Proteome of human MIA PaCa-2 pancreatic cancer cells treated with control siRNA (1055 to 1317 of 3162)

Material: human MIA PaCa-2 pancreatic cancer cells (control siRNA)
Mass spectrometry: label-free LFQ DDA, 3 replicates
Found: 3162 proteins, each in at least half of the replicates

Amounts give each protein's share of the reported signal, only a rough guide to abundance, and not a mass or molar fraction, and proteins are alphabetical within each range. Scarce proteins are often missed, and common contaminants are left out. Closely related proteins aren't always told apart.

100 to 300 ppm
Mitochondrial dicarboxylate carrier (B4DLN1); CLPP; CLUH; DDX46; DNAJC8; DNMT1; DYNC1LI1; GSR; IGF2BP2; LETM1; MAT2B; NPLOC4; PLOD3; POLR1C; PTPA; RANGAP1.
SLC25A1; SMNDC1; SSR1; TPR; UBTF.

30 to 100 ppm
ABHD10; ACAD9; ACOT9; ADISSP; ADSL; AGK; AK1; AKR1A1; ANXA7; AP1M1; AP2S1; ASMTL.
ATAD3B; ATP5F1E/ATP5F1EP2; ATP6V0A1; BAZ1B; BCCIP; BCLAF1; BID; BLMH; CAPN1; CARM1; CCDC124; CCDC158.
CHCHD2/CHCHD2P9; CHD4; CIAPIN1; CLIC4; CLPTM1L; CNDP2; COASY; COPS2; CPSF6; CRK; CRKL; CSDE1.
CSNK1A1; CTBP2; CTNND1; CTSC; CUL3; CYB5R3; CYFIP1; CYLD; CYRIB; DARS2; DCTN2; DCTPP1.
DDAH1; DDB1; DDX19A; DDX27; DIAPH1; DIMT1; DLST; DNAAF5; DPYSL2; DR1; DST; DYNLL1.
ECPAS; EFHD2; EHD1; EIF2A; EIF2B5; EIF4B; EIF4E; EIF4G2; EMD; EMG1; ENSA; EPHX1.
ERO1A; EXOSC9; FABP5; FAM50A; FKBP2; FTSJ3; GATD3; GCLM; GDI1; GIPC1; GIT1; GLRX5.
GLS; GNL3L; GPX8; GRB2; GSPT2; GSTM1/GSTM4; GSTM3; 40S ribosomal protein S15a (H3BN98); HDAC1; HEXB; HIBCH; HMGB3.
HNRNPH2; HSDL2; HSPBP1; IDH2; ILKAP; IMPDH1; IQGAP2; ISOC1; KIF23; KLC1; LAMP1; LAP3.
LBR; LONP1; LUC7L3; LYPLA2; LYRM7; M6PR; MEMO1; MORF4L2; MPHOSPH10; MSH2; MYADM; NAA10.
NAA15; NAPA; NCBP1; NCSTN; NDUFB11; NDUFS3; NEDD8; NHP2; NIPBL; NIPSNAP1; NSDHL; NT5DC1.
NUDT5; NUP133; NUP155; OXCT1; PABPC4; PAFAH1B3; PCBP3; PDLIM1; PELP1; PFDN2; PFKL; PGAM5.
PGLS; PITRM1; PLPBP; PLS3; PMPCB; POFUT1; POR; PPME1; PPP1CC; PPP1R7; PRDX4; PRKRA.
PSMD10; PSMF1; PTGES2; PTGR1; PYCR2; RAB21; RAB32; RAE1; RANBP2; RBM4; RER1; RNPS1.
RPA2; RPE; RRAS2; RRM1; SAP18; SARNP; SBDS; SCAMP1; SCAMP3; SDCBP; SEC11A; SEC23A.
SERPINB8; SF3A1; SF3B4; SGTA; SLC16A3; SLC25A11; SLC2A1; SMU1; SNRNP40; SNRPC; SNRPE; SNX12.
SNX2; SNX6; SNX9; SON; SORD; SPR; SPTAN1; SPTLC1; SRI; SRPK1; STK24; STRBP.
SUGP2; SYNE1; TACO1; TBCD; TBRG4; TCOF1; TFAM; THOC2; THOP1; TIAL1; TIGAR; TIMP1.
TM9SF3; TMEM33; TOMM34; TRA2A; TRMT10C; TTC1; UBA5; UBE2C; UBE2E2/UBE2E3; UBXN1; UFD1; UFM1.
UHRF1; UPF1; USO1; USP39; UTP15; UTP4; VAT1; VPS4B; WDR18; WDR3; WDR36; WDR43.
XPO5; XPOT.